Title: Pygb (Glycogen phosphorylase, brain form), Rattus norvegicus [P53534]

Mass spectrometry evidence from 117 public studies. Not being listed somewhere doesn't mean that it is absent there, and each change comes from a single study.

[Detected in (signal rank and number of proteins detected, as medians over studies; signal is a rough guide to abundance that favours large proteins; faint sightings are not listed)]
- frontal cortex	no. 32 of 5800 (2 studies, 32 to 33)
- cerebellum molecular layer	no. 49 of 5100 (1 study)
- cerebellar white matter	no. 49 of 4900 (1 study)
- medial prefrontal cortex	no. 53 of 4500 (1 study)
- right atrium	no. 74 of 5700 (1 study)
- left atrium	no. 80 of 5600 (1 study)
- neurointermediate lobe of pituitary	no. 98 of 7400 (2 studies, 80 to 120)
- lateral septum	no. 74 of 3800 (1 study)
- ependymal cells	no. 44 of 1100 (1 study)
- medial amygdala	no. 92 of 4500 (1 study)
- left ventricle	no. 100 of 5400 (1 study)
- hippocampus	no. 99 of 4000 (11 studies, middle half 82 to 130)
- spinal cord	no. 120 of 5500 (4 studies, 98 to 180)
- trigeminal ganglion	no. 130 of 4800 (1 study)
- heart ventricle	no. 90 of 2100 (1 study)
- right ventricle	no. 110 of 3200 (2 studies, 92 to 130)
- brain	no. 120 of 3200 (9 studies, middle half 93 to 150)
- gastrocnemius muscle	no. 44 of 400 (1 study)
- neocortex	no. 140 of 3300 (1 study)
- oligodendrocyte precursor cells	no. 150 of 3400 (1 study)
- ovary	no. 150 of 2400 (1 study)
- visual cortex	no. 140 of 1900 (1 study)
- heart left ventricle	no. 170 of 2800 (5 studies, 64 to 240)
- heart	no. 150 of 2100 (13 studies, middle half 120 to 190)
- INS-1 cells	no. 230 of 5000 (1 study)
- muscle	no. 130 of 1400 (1 study)
- colon	no. 140 of 1800 (1 study)
- prostate	no. 210 of 3900 (1 study)
- PC12 cells	no. 220 of 3600 (3 studies, 100 to 440)
- spinal dorsal horn	no. 160 of 1700 (1 study)
- INS-1 832/13 cells	no. 220 of 3200 (1 study)
- cardiomyocytes	no. 260 of 3500 (4 studies, 200 to 1100)
- cochlea	no. 210 of 2000 (1 study)
- nucleus accumbens	no. 420 of 5900 (2 studies, 62 to 770)
- cardiomyocyte-neuron co-culture	no. 270 of 2500 (1 study)
- cortical neurons	no. 330 of 3300 (2 studies, 210 to 440)
- bronchoalveolar lavage fluid	no. 150 of 470 (1 study)
- RCS cells	no. 400 of 3400 (1 study)
- cultured neuronal cells	no. 550 of 6300 (1 study)
- lung	no. 530 of 5100 (3 studies, 460 to 580)
- astrocytes	no. 350 of 2200 (2 studies, 340 to 360)
- cardiac fibroblasts	no. 390 of 2800 (1 study)
- bone marrow mesenchymal stromal cells	no. 640 of 7300 (1 study)
- NR8383 macrophages	no. 280 of 1300 (1 study)
- primitive heart tube	no. 680 of 7100 (1 study)
- cerebrospinal fluid	no. 270 of 990 (1 study)
- Sertoli cells	no. 630 of 4400 (1 study)
- heart primordium	no. 800 of 7200 (1 study)
- submandibular gland	no. 740 of 4700 (1 study)
- C6 cells	no. 360 of 1100 (2 studies, 320 to 390)
- retina	no. 300 of 690 (1 study)
- NR8383 cells	no. 700 of 3700 (2 studies, 280 to 1100)
- atrial cardiomyocytes	no. 930 of 4400 (1 study)
- spleen	no. 760 of 2600 (1 study)
- thymus	no. 930 of 3800 (1 study)
- INS-1E cells	no. 1300 of 6300 (2 studies, 290 to 2200)
- kidney	no. 1400 of 5100 (5 studies, 960 to 1900)
- liver	no. 1300 of 4300 (4 studies, 160 to 2600)
- testis	no. 1100 of 3100 (3 studies, 920 to 1200)
- urine	no. 930 of 1900 (1 study)
- biotube graft	no. 860 of 1600 (1 study)
- R28 cells	no. 1500 of 4200 (1 study)
- spermatids	no. 1600 of 4200 (1 study)
- skeletal muscle	no. 1500 of 3400 (1 study)
- spermatocytes	no. 1700 of 4300 (1 study)
- glomerulus	no. 2200 of 6200 (1 study)
- kidney tubules	no. 2300 of 5900 (1 study)

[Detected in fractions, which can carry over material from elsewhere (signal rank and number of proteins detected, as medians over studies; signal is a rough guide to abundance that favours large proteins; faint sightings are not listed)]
- frontal cortex, synaptosomes	no. 52 of 6700 (1 study)
- prefrontal cortex, cytosol	no. 28 of 1200 (2 studies)
- hippocampus, synaptoneurosomes	no. 63 of 3800 (1 study)
- prefrontal cortex, synaptosomes	no. 54 of 1800 (1 study)
- prefrontal cortex, synaptosol	no. 40 of 850 (1 study)
- prefrontal cortex, non-synaptic mitochondria	no. 46 of 960 (1 study)
- hippocampus, synaptosomes	no. 100 of 2100 (1 study)
- cultured neurons, membranes	no. 140 of 2300 (1 study)
- striatum, membranes	no. 170 of 2400 (1 study)
- heart, mitochondria	no. 140 of 790 (1 study)
- PC12 cells, culture medium	no. 220 of 1600 (2 studies, 110 to 320)
- brain, synaptic vesicles	no. 290 of 2300 (2 studies, 250 to 320)
- cultured neuronal cells, culture medium	no. 400 of 2900 (1 study)
- INS-1E cells, cytoplasm	no. 1100 of 6800 (1 study)
- L6 myoblasts, membranes	no. 1100 of 6200 (1 study)
- right ventricle, mitochondria	no. 690 of 2500 (1 study)
- liver, microsomes	no. 1100 of 5400 (1 study)

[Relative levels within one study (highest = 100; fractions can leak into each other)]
- skeletal muscle 100, brain 26, heart 19, lung 5, down to liver 1
- lung 100, kidney 49, testis 46, skeletal muscle 29
- fractions of INS-1E cells: cytoplasm 100, whole 34, nucleus 2, membranes 1

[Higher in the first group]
- angiotumoroid (tumor cells plus microvascular fragments) vs microvascular fragment spheroid [angiotumoroids of primary rat breast tumor cells co-cultured with adipose-derived microvascular fragments in low-attachment culture vs spheroids of rat adipose-derived microvascular fragments grown in low-attachment culture]: 1.5x (n=4)

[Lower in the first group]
- bile acid diet (1% w/w, 10 days) vs control diet [colonic epithelial cells isolated from male Wistar Munich rats]: 1.4x (n=5)
- Tbx18 transduction vs GFP transduction [neonatal rat ventricular myocytes in culture]: 1.9x (n=5)

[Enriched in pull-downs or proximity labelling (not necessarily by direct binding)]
- biotinylated (+H2O2) vs non-activated (-H2O2) Cavβ2b-APEX2 pull-down [streptavidin pull-downs from adult rat cardiomyocytes expressing Cavβ2b-V5-APEX2, treated with biotin-phenol]: 15x (n=3)

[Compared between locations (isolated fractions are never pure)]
- synaptic vesicle fraction vs synaptosome fraction [Rattus norvegicus brain]: 2.6x lower (n=3)
- brain vs liver [Rattus norvegicus]: quantified only in brain (n=3)
- cardiac fibroblasts vs cardiomyocytes [Rattus norvegicus]: 1.9x lower (n=3)
- cytoplasm vs total lysate [Rattus norvegicus INS-1E cells]: 2.3x higher (n=3)
- membrane fraction vs total lysate [Rattus norvegicus INS-1E cells]: 34x lower (n=3)
- nucleus vs total lysate [Rattus norvegicus INS-1E cells]: 15x lower (n=3)
- kidney vs lung [Rattus norvegicus]: 2.1x lower (n=8, technical repeats)
- kidney vs liver [Rattus norvegicus]: quantified only in kidney (n=3)
- liver vs brain [Rattus norvegicus]: 28x lower (n=8, technical repeats)
- lung vs kidney [Rattus norvegicus]: 1.9x higher (n=4)
- skeletal muscle vs liver, both fresh frozen [Rattus norvegicus]: 73x higher (n=4)
- skeletal muscle vs heart [Rattus norvegicus]: 5.7x higher (n=8, technical repeats)
- leg muscle vs kidney [Rattus norvegicus]: 1.6x lower (n=4)